Title: Gm21985 Predicted gene 21985, Mus musculus [Q6P6P5]

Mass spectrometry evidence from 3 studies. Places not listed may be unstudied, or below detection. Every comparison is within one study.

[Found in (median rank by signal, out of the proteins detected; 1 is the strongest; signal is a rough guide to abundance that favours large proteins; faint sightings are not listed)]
bone marrow inflammatory monocytes [rank 4500 of 6700 (1 study)]
thalamus [rank 6100 of 8800 (1 study)]

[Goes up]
FOXK1 overexpression vs empty vector, both activated with CD3/CD28 for 48 h, in primary CD4+ T cells from mice transduced with a Foxk1 vector vs primary CD4+ T cells from mice transduced with an empty vector: 1.6× (n=4)